## Bcas2 (Pre-mRNA-splicing factor SPF27) in Mus musculus

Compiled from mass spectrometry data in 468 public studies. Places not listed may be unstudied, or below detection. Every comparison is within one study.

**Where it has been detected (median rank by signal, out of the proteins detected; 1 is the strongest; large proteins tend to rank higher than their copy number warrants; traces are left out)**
- orthotopic ovarian tumor; rank 180 of 930 (1 study)
- hepatoma cells; rank 880 of 8600 (1 study)
- spermatocytes; rank 860 of 7000 (1 study)
- spermatogonia; rank 820 of 5900 (2 studies, 670 to 980)
- fetal liver HSPCs; rank 650 of 3800 (1 study)
- pre-B cells; rank 600 of 3000 (2 studies, 410 to 790)
- small cell lung cancer cells; rank 850 of 5700 (1 study)
- pancreatic cancer organoids; rank 810 of 5100 (1 study)
- kidney medullary cells; rank 770 of 4200 (1 study)
- retinal progenitor cells; rank 860 of 4700 (1 study)
- pluripotent stem cells; rank 1100 of 7000 (1 study)
- KPK cells; rank 810 of 3700 (1 study)
- KP-1 cells; rank 810 of 3600 (1 study)
- lung adenocarcinoma cells; rank 1000 of 5500 (1 study)
- hematopoietic progenitor cells; rank 1100 of 6600 (1 study)
- marginal zone B cells; rank 1000 of 4900 (1 study)
- splenic marginal zone B cells; rank 1000 of 4900 (1 study)
- preCFU-E bone marrow progenitors; rank 1000 of 4400 (1 study)
- GT1-7 cells; rank 990 of 4200 (1 study)
- CD8+ T cells; rank 1300 of 6600 (13 studies, middle half 1100 to 1900)
- head; rank 1200 of 5800 (1 study)
- somites; rank 1400 of 7500 (1 study)
- CD4+ T cells; rank 1300 of 6600 (8 studies, middle half 1100 to 1900)
- blood progenitor cells; rank 1500 of 8300 (1 study)
- B cells; rank 1300 of 6000 (3 studies, 620 to 1300)
- anterior presomitic mesoderm; rank 1400 of 7500 (1 study)
- activated T cells; rank 780 of 2300 (1 study)
- posterior presomitic mesoderm; rank 1400 of 7400 (1 study)
- round spermatids; rank 1300 of 6100 (2 studies, 1100 to 1600)
- E0771 cells; rank 1300 of 6000 (1 study)
- activated B cells; rank 1500 of 7800 (2 studies, 990 to 2000)
- astrocytes; rank 1400 of 6800 (2 studies, 280 to 2500)
- inhibitory forebrain neurons; rank 1000 of 3800 (1 study)
- spleen B cells; rank 1300 of 5900 (2 studies, 1300 to 1400)
- Hepa 1-6 cells; rank 1300 of 6100 (2 studies, 1100 to 1600)
- Ba/F3 cells; rank 1200 of 4900 (3 studies, 1200 to 1900)
- preMegE bone marrow progenitors; rank 1100 of 4200 (1 study)
- Hoxb8 progenitor cells; rank 1200 of 4800 (1 study)
- mIMCD-3 cells; rank 1300 of 5100 (2 studies, 970 to 1600)
- MutuDC cells; rank 1400 of 6400 (1 study)
- spleen T cells; rank 1000 of 3300 (1 study)
- embryo; rank 1400 of 5700 (1 study)
- granulosa cells; rank 1000 of 3200 (1 study)
- bone marrow pro/pre-B cells; rank 1200 of 4200 (1 study)
- colon epithelium (Mus musculus with Citrobacter rodentium); rank 1500 of 6300 (1 study)
- neocortex; rank 1300 of 5100 (1 study)
- gastruloids; rank 1300 of 5000 (1 study)
- Y1 cells; rank 1100 of 3400 (1 study)
- Renca cells; rank 570 of 920 (1 study)
- neuroblastoma tumor; rank 1700 of 8200 (2 studies, 1500 to 2000)
- splenic red pulp macrophages; rank 1600 of 6400 (1 study)
- lung fibroblasts; rank 1600 of 7100 (1 study)
- glomerulus; rank 1600 of 6300 (3 studies, 1300 to 2100)
- embryonic stem cells; rank 1400 of 4900 (26 studies, middle half 1100 to 1600)
- cortical neurons (Mus musculus with West Nile virus); rank 1400 of 4800 (1 study)
- Neuro-2a cells; rank 1700 of 6900 (3 studies, 1200 to 2500)
- primary myoblasts; rank 1400 of 5000 (2 studies, 1200 to 1600)
- neural progenitor cells; rank 1400 of 4600 (2 studies, 940 to 1800)
- bone marrow inflammatory monocytes; rank 1600 of 6700 (1 study)
- neural stem cells; rank 1300 of 4000 (3 studies, 1300 to 1600)
- T cells; rank 1600 of 6100 (3 studies, 1500 to 1600)
- MIN6 cells; rank 1500 of 5600 (2 studies, 1500 to 1600)
- B16-F10 cells; rank 1800 of 7400 (1 study)
- blastocyst; rank 1400 of 4300 (4 studies, 1000 to 3000)
- renal proximal tubule cells; rank 940 of 2000 (1 study)
- LSK hematopoietic stem and progenitor cells; rank 830 of 1500 (1 study)
- muscle satellite cells; rank 1100 of 2700 (1 study)
- BMA3.1A7 cells; rank 1600 of 5500 (1 study)
- hepatocytes; rank 1800 of 6600 (3 studies, 750 to 2400)
- fibroblasts; rank 1700 of 6400 (2 studies, 1200 to 2200)
- AML cells; rank 1600 of 5600 (1 study)
- ML-1 cells; rank 1800 of 7000 (1 study)
- cytotoxic T cells; rank 1800 of 6600 (5 studies, 760 to 1800)
- γδT17 cells; rank 1800 of 6100 (1 study)
- AML12 cells; rank 1400 of 4100 (3 studies, 1300 to 2200)
- embryonic cerebral cortex; rank 1800 of 6200 (2 studies, 1100 to 2500)
- spleen; rank 1900 of 7000 (10 studies, middle half 1800 to 2900)
- retina; rank 1500 of 4500 (7 studies, 910 to 2300)
- microglia; rank 1800 of 6100 (8 studies, middle half 1300 to 2800)
- cerebral microvessels; rank 1100 of 2300 (1 study)
- macrophages; rank 1700 of 5500 (2 studies, 1400 to 2100)
- quadriceps muscle; rank 1300 of 3100 (1 study)
- pancreatic epithelial cells; rank 1700 of 5400 (1 study)
- primary neurons; rank 2200 of 9200 (1 study)
- iKras PDAC cells; rank 1700 of 5100 (1 study)
- pancreatic beta cells; rank 1200 of 2700 (2 studies, 320 to 2100)
- neural retina; rank 1900 of 6200 (2 studies, 1200 to 2500)
- tail tendon; rank 1200 of 2300 (1 study)
- NIH-3T3 cells; rank 1700 of 4900 (7 studies, 1500 to 2600)
- Th17 cells; rank 1700 of 4600 (2 studies, 1300 to 2000)
- intestine; rank 2200 of 7800 (2 studies, 1400 to 2900)
- mammary tumor cells; rank 1300 of 2800 (2 studies, 880 to 1700)
- pancreatic cancer cells; rank 2100 of 7100 (1 study)
- Hoxb8-FL cells; rank 1300 of 2600 (1 study)
- cortical cultures; rank 1300 of 2700 (2 studies, 370 to 2200)
- Pfa1 embryonic fibroblasts; rank 1300 of 2800 (1 study)
- MEF cells; rank 1800 of 5100 (1 study)
- cortical neurons; rank 1900 of 5800 (6 studies, 1400 to 2900)
- embryo head; rank 2200 of 7400 (1 study)
- Paneth cells (Mus musculus with Salmonella enterica); rank 1700 of 4600 (1 study)
- cortical GFP-negative cells; rank 1600 of 3900 (2 studies, 1600 to 1700)
- NCU10K cells; rank 1500 of 3600 (1 study)
- liver-recruited macrophages; rank 1800 of 4600 (1 study)
- C2C12 myotubes; rank 1600 of 3800 (3 studies, 1500 to 2300)
- glomeruli; rank 2600 of 9700 (1 study)
- BV-2 cells; rank 2000 of 6200 (3 studies, 1200 to 2600)
- embryonic fibroblasts; rank 1800 of 4700 (23 studies, middle half 1400 to 2100)
- bone marrow neutrophils; rank 1600 of 3700 (2 studies, 1500 to 1700)
- Paneth cells; rank 1800 of 4600 (1 study)
- LM3 cells; rank 2000 of 5800 (1 study)
- thymus; rank 2400 of 7800 (3 studies, 2100 to 2700)
- brain endothelial cells; rank 1900 of 4900 (4 studies, 1300 to 3700)
- blood basophils; rank 1600 of 3700 (1 study)
- forebrain; rank 2300 of 7600 (1 study)
- RAW264.7 cells; rank 1900 of 5100 (4 studies, 1200 to 2700)
- LLC cells; rank 2000 of 5500 (1 study)
- olfactory bulb; rank 2000 of 5200 (2 studies, 1800 to 2100)
- colon crypt stem cells; rank 1100 of 1600 (1 study)
- J774A.1 cells; rank 2100 of 5900 (1 study)
- lymph node T cells; rank 2300 of 7000 (1 study)
- bone marrow monocytes; rank 1800 of 4100 (1 study)
- Th2 cells; rank 2400 of 7200 (2 studies, 2100 to 2600)
- spinal cord stem cell cultures; rank 2000 of 4900 (1 study)
- skeletal muscle; rank 2300 of 6500 (3 studies, 1900 to 3300)
- immortalized bone marrow-derived macrophages; rank 1900 of 4400 (5 studies, 1500 to 2100)
- splenic CD4+ T cells; rank 1200 of 1700 (1 study)
- back skin; rank 1700 of 3600 (1 study)
- dentate gyrus granule cell layer; rank 1700 of 3700 (1 study)
- morula; rank 1600 of 3300 (1 study)
- ovary; rank 2400 of 6900 (2 studies, 2300 to 2500)
- dentate gyrus; rank 2000 of 4700 (1 study)
- spinal cord neural stem cells; rank 2100 of 5400 (1 study)
- colon epithelial cells; rank 2000 of 4700 (5 studies, 1100 to 2100)
- bone marrow-derived macrophages; rank 2200 of 5600 (10 studies, middle half 1700 to 2300)
- testis; rank 2500 of 7200 (5 studies, 1700 to 3200)
- RAW264.7 cells (Mus musculus with Streptococcus suis); rank 1600 of 2800 (1 study)
- activated splenocytes; rank 2100 of 5000 (1 study)
- intestinal crypts; rank 1800 of 3800 (2 studies, 1800 to 1900)
- skin fibroblasts; rank 2200 of 5400 (1 study)
- immortalized macrophages; rank 2100 of 4900 (1 study)
- pancreatic islets; rank 2300 of 5900 (3 studies, 1500 to 2700)
- Hoxb8-derived macrophages; rank 2200 of 5100 (2 studies, 2100 to 2200)
- naive CD4+ T cells; rank 1800 of 3500 (2 studies, 1300 to 2200)
- oocytes; rank 2100 of 4800 (2 studies, 1600 to 2600)
- CGR8 cells; rank 2400 of 6000 (1 study)
- lung tumor; rank 2200 of 5000 (2 studies, 1900 to 2400)
- muscle stem cells; rank 2400 of 5900 (2 studies, 2100 to 2600)
- intestinal organoids; rank 2100 of 4600 (3 studies, 1700 to 2300)
- peritoneal macrophages; rank 2600 of 6800 (1 study)
- forepaw; rank 1900 of 3500 (1 study)
- peritoneal exudate cells; rank 2200 of 4700 (1 study)
- naive CD8+ T cells; rank 2200 of 4700 (2 studies, 2100 to 2400)
- B16 cells; rank 2400 of 5600 (1 study)
- pericytes; rank 2300 of 5000 (1 study)
- cortical cultures (Mus musculus with Human alphaherpesvirus 1); rank 2100 of 4100 (1 study)
- large intestine; rank 2800 of 7300 (1 study)
- intestinal epithelial cells; rank 2800 of 7300 (1 study)
- jejunum; rank 2700 of 6700 (2 studies, 2100 to 3400)
- cerebellum; rank 2700 of 6600 (5 studies, 1500 to 3900)
- CLU177 cells; rank 2200 of 4100 (1 study)
- pancreas; rank 2900 of 7400 (2 studies)
- lens; rank 1900 of 3100 (2 studies)
- diaphragm; rank 2700 of 6100 (1 study)
- Hoxb8-derived neutrophils; rank 2200 of 3900 (1 study)
- cortical thymic epithelial cells; rank 1900 of 2900 (1 study)
- mini-oocytes; rank 2700 of 6000 (1 study)
- bEnd.3 cells; rank 2600 of 5600 (1 study)
- full-grown oocytes; rank 2100 of 3400 (1 study)
- IMG microglial cells; rank 3100 of 7700 (2 studies, 2800 to 3400)
- Pfa1 cells; rank 2300 of 4100 (1 study)
- preosteoclasts; rank 2700 of 5600 (1 study)
- colon; rank 3300 of 8200 (4 studies, 2700 to 3600)
- cecum; rank 2400 of 4200 (1 study)
- reprogrammed hepatocytes; rank 2300 of 3800 (1 study)
- lung; rank 2900 of 6300 (14 studies, middle half 2200 to 3500)
- nucleus accumbens; rank 2700 of 5400 (1 study)
- NSC-34 cells; rank 3000 of 6300 (1 study)
- bone marrow; rank 3000 of 6200 (3 studies, 1600 to 3100)
- heart; rank 2600 of 4700 (8 studies, middle half 2000 to 3000)
- mast cells; rank 3100 of 6600 (1 study)
- leukemia stem cells; rank 3000 of 6100 (2 studies, 2000 to 4000)
- femur; rank 3000 of 6200 (1 study)
- podocytes; rank 3400 of 7400 (1 study)
- C2C12 cells; rank 3100 of 6100 (2 studies, 1900 to 4200)
- liver; rank 3000 of 5700 (43 studies, middle half 2300 to 3500)
- kidney; rank 3100 of 6000 (15 studies, middle half 2900 to 3700)
- hippocampal CA pyramidal cell layer; rank 2400 of 3800 (1 study)
- small intestine epithelium; rank 2600 of 4200 (2 studies, 2000 to 3200)
- osteoclasts; rank 2400 of 3500 (1 study)
- liver sinusoidal endothelial cells; rank 3200 of 6500 (1 study)
- pelvis; rank 3100 of 6100 (1 study)
- cardiac outflow tract; rank 3200 of 6200 (1 study)
- forearm bone; rank 3200 of 6400 (1 study)
- induced regulatory T cells; rank 2500 of 3800 (1 study)
- peritoneal mast cells; rank 2800 of 4700 (1 study)
- mesangial cells; rank 2400 of 3500 (1 study)
- calvarial osteoblasts; rank 2800 of 4800 (1 study)
- N9 microglia; rank 3300 of 6300 (1 study)
- dorsal root ganglion; rank 3700 of 7900 (3 studies, 2500 to 4800)
- glomerular endothelial cells; rank 2600 of 4000 (1 study)
- MH22a cells; rank 3300 of 6300 (1 study)
- small intestine; rank 3300 of 6000 (2 studies, 2900 to 3700)
- stomach; rank 3700 of 7700 (3 studies, 2700 to 4500)
- striatum; rank 3400 of 6500 (3 studies, 2000 to 4500)
- alveolar type 2 cells; rank 2600 of 3700 (1 study)
- epididymal white adipose tissue; rank 3500 of 6700 (2 studies, 3300 to 3700)
- spinal cord macrophages; rank 3900 of 8400 (1 study)
- prefrontal cortex; rank 3400 of 6300 (2 studies, 3200 to 3600)
- brain; rank 3600 of 6800 (16 studies, middle half 2900 to 4100)
- colon (Mus musculus with Citrobacter rodentium); rank 3000 of 4700 (1 study)
- subcutaneous white adipose tissue; rank 3700 of 7100 (2 studies, 3600 to 3800)
- hippocampus; rank 3300 of 5500 (9 studies, middle half 2800 to 3500)
- cultured microglia; rank 3800 of 7000 (1 study)
- cerebral cortex; rank 3700 of 6700 (4 studies, 3100 to 4400)
- gonadal white adipocytes; rank 4100 of 7600 (1 study)
- brown adipose tissue; rank 3400 of 5300 (2 studies, 3100 to 3700)
- calvaria; rank 3200 of 4600 (1 study)
- hippocampal neurons; rank 4300 of 8000 (1 study)
- kidney glomerulus; rank 4600 of 8800 (1 study)
- midbrain; rank 3500 of 5100 (1 study)
- hypothalamus; rank 4000 of 6700 (4 studies, 2200 to 4900)
- spinal cord; rank 4200 of 6900 (1 study)
- gonadal adipose tissue; rank 4100 of 6400 (1 study)
- paw skin; rank 4300 of 6900 (2 studies, 4100 to 4500)
- adipose tissue; rank 4300 of 6500 (1 study)
- thalamus; rank 5200 of 8800 (1 study)
- cortical astrocytes; rank 4500 of 6500 (1 study)

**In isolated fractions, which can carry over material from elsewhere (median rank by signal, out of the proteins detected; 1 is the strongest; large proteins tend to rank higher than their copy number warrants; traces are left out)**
- brain, nucleus; rank 230 of 3100 (1 study)
- liver, pericentric heterochromatin; rank 220 of 2100 (1 study)
- liver, nucleus; rank 260 of 2800 (1 study)
- brain, pericentric heterochromatin; rank 290 of 2800 (1 study)
- forebrain excitatory neurons, nucleus; rank 270 of 2100 (1 study)
- embryonic stem cells, nucleus; rank 400 of 4200 (3 studies, 400 to 870)
- embryonic stem cells, nuclear extract; rank 410 of 3200 (2 studies, 400 to 420)
- prostate dorsolateral lobe, extracellular matrix; rank 290 of 1200 (1 study)
- pluripotent stem cells, chromatin; rank 720 of 5600 (1 study)
- embryonic fibroblasts, chromatin gradient fraction 2; rank 440 of 1900 (1 study)
- early differentiated embryonic stem cells, chromatin; rank 700 of 4200 (1 study)
- embryonic fibroblasts, chromatin gradient fraction 4; rank 490 of 1900 (1 study)
- kidney, nuclear extract; rank 950 of 7200 (1 study)
- pachytene/diplotene/diakinesis spermatocytes, chromatin; rank 530 of 2000 (1 study)
- embryonic stem cells, chromatin; rank 720 of 3500 (3 studies, 700 to 880)
- liver, nuclear extract; rank 990 of 6500 (1 study)
- embryonic stem cells, mitotic chromosomes; rank 840 of 3100 (1 study)
- C2C12 cells, nucleus; rank 1200 of 5800 (1 study)
- epiblast stem cells, chromatin; rank 1000 of 4000 (1 study)
- lung, nuclear extract; rank 1500 of 7400 (1 study)
- bone marrow, cytoplasm; rank 2000 of 7300 (1 study)
- bone marrow, membranes; rank 2300 of 8500 (1 study)

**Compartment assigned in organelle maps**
- nucleus, non-chromatin; E14TG2a cells
- nucleus; RAW264.7 cells

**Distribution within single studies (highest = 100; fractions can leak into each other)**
- spleen 100, thymus 48, lung 15
- microglia 100, BV-2 cells 37, cultured microglia 9
- large intestine 100, kidney 91, bone marrow 84, small intestine 84, down to gonadal adipose tissue 49
- fractions of neural stem cells: nucleus 100, whole 27, cytosol 24
- cerebellum 100, olfactory bulb 70, septum 64, tectum 59, down to hippocampus 49

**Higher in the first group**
- whole aorta of Srf-floxed mice treated with tamoxifen | smooth muscle Srf knockout vs Cre-negative control | 1.9x (n=6)
- blastocysts from C57BL/6J female x PWK/PhJ male mice, cultured in vitro from 8-cell embryos vs full-grown oocytes of C57BL/6J female mice | blastocyst vs full-grown oocyte | 2.6x (n=2)
- EpCAM+ colonic epithelial cells sorted from distal colon of C57BL/6 mice | CRM12 C. rodentium-attached cells (6 dpi) vs uninfected | 1.3x (n=3)
- epididymal visceral white adipose tissue of mice | 4 weeks high-fat diet then 4 weeks chow vs 8 weeks regular chow | 1.8x (n=5)
- intestinal epithelial cells isolated from the colon of mice | wild-type Citrobacter rodentium infection vs uninfected | 1.4x (n=2)
- oocyte-like cells (mini-oocytes) induced in culture from mouse embryonic stem cells vs fully grown oocytes collected from ovaries of mice | 4F mini-oocytes (day 21) vs in vivo fully grown oocytes | 2.5x (n=3)
- oocyte-like cells (mini-oocytes) induced in culture from mouse embryonic stem cells vs fully grown oocytes collected from ovaries of mice | 8F mini-oocytes (day 21) vs in vivo fully grown oocytes | 2x (n=3)
- mouse NIH-3T3 fibroblasts | valinomycin vs vehicle | 2.6x (n=3)
- right ventricle of mice | Pkp2 conditional knockout vs control | 1.5x (n=5)

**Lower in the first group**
- primary B cells from mouse lymph nodes | activated vs naive | 2.4x (n=3)
- B cells purified from lymph nodes of adult C57BL/6 mice | anti-CD40 (40 h) vs naive | 2.3x (n=3)
- B cells purified from lymph nodes of adult C57BL/6 mice | anti-CD40 + IL-4 (40 h) vs naive | 1.8x (n=3)
- B cells purified from lymph nodes of adult C57BL/6 mice | anti-IgM (40 h) vs naive | 1.8x (n=3)
- B cells purified from lymph nodes of adult C57BL/6 mice | anti-IgM + anti-CD40 (40 h) vs naive | 1.8x (n=3); this study has 2 more such comparisons
- cytoplasmic fraction of bone marrow cells from INR leukemic mice co-cultured with bone marrow endothelial cells | Compound 27 Elovl1 inhibitor (5 days) vs vehicle | 1.5x (n=3)
- membrane fraction of bone marrow cells from INR leukemic mice co-cultured with bone marrow endothelial cells | Compound 27 Elovl1 inhibitor (7 days) vs vehicle | 2.4x (n=3)
- neutrophils differentiated from mouse Hoxb8 cells for 4 days vs mouse Hoxb8 cell-derived progenitors, before differentiation | day 4 neutrophils vs day 0 progenitors, control cells | 1.8x (n=3)
- kidney of C57BL/6J mice | 4 weeks vs 1 week of age | 1.6x (n=10)
- mouse NIH-3T3 fibroblasts | valinomycin with oleic acid vs valinomycin alone | 2.4x (n=3)
- pancreatic islets of female mice | beta-cell Vps41 knockout vs floxed control | 1.7x (n=3)
- primary hepatocytes isolated from liver of adult male C57BL/6NTac mice and 2D-cultured vs liver of adult male C57BL/6NTac mice | 24 h 2D culture of primary hepatocytes vs whole liver | 2x (n=8)

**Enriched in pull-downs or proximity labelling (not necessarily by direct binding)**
- immunoprecipitates from brain hemispheres of newborn (P0) mice | anti-MYT1L pull-down vs IgG control, in wild-type mice | 12x (n=3)
- immunoprecipitates from brain hemispheres of newborn (P0) mice | anti-MYT1L pull-down vs IgG control, in heterozygous Myt1l mutant mice | 4.5x (n=3)
- immunoprecipitates from brain hemispheres of newborn (P0) mice | anti-MYT1L pull-down vs IgG control, in homozygous Myt1l mutant mice | 7.3x (n=3)
- anti-FLAG pull-downs from crosslinked chromatin of mouse embryonic stem cells | wild-type Morc3-3xFLAG rescue pull-down vs untagged control pull-down | quantified only in Morc3 wt rescue (n=3)
- control-antibody and anti-ESRRB chromatin immunoprecipitates from crosslinked mouse E14 embryonic stem cells | anti-ESRRB IP vs control antibody IP, asynchronous cells | quantified only in Asyn ESRRB IP (n=3)
- anti-FLAG pull-downs from nuclear extracts of mouse embryonic stem cells | Flag-SUZ12-L pull-down vs untagged Suz12 knockout | quantified only in SUZ12-L rescue (n=3)
- anti-KLF5 and control IgG immunoprecipitations from mouse E14 embryonic stem cells | KLF5 antibody pull-down vs IgG control | quantified only in ESC KLF5 (n=3)
- RIME antibody pull-downs from mouse Neuro-2a cells | anti-ARGLU1 pull-down vs IgG, both vehicle-treated | 22x (n=2)
- RIME antibody pull-downs from mouse Neuro-2a cells | anti-ARGLU1 pull-down vs IgG, both dexamethasone-treated | 25x (n=2)
- co-immunoprecipitations from mouse N2A cells expressing HA-tagged human SFPQ variants or empty vector | wild-type SFPQ pull-down vs empty vector | 2.9x (n=4)
- co-immunoprecipitations from mouse N2A cells expressing HA-tagged human SFPQ variants or empty vector | altSFPQ pull-down vs empty vector | 2.4x (n=4)
- co-immunoprecipitations from mouse N2A cells expressing HA-tagged human SFPQ variants or empty vector | NLS-truncated SFPQ pull-down vs empty vector | 2x (n=4)
- streptavidin pull-downs with biotinylated RNA oligonucleotides from lysate of mouse NSC-34 cells | Biotin-pd7SK pull-down vs scrambled Biotin-scr control | 6.8x (n=3)
- anti-KLF5 and control IgG immunoprecipitations from mouse trophoblast stem cells | KLF5 antibody pull-down vs IgG control | quantified only in TSC KLF5 (n=3)

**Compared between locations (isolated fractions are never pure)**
- Mus musculus | brain capillary fraction vs whole brain lysate | 1.6x higher (n=4)
- Mus musculus | isolated brain endothelial cells vs full brain tissue | 3x higher (n=4)
- Mus musculus | cerebellum vs frontal cortex | 1.7x higher (n=8)
- Mus musculus | dentate gyrus granule cells vs CA pyramidal cells | 1.9x higher (n=2)
- Mus musculus nuclear extract | lung vs liver, ZT7 | 2.2x lower (n=3)
- mouse neural stem cells | nucleus vs whole cell input | 3.7x higher (n=4)
- mouse neural stem cells | nucleus vs cytosol | 4.2x higher (n=4)
- Mus musculus | thymus vs spleen | 2.4x lower (n=3)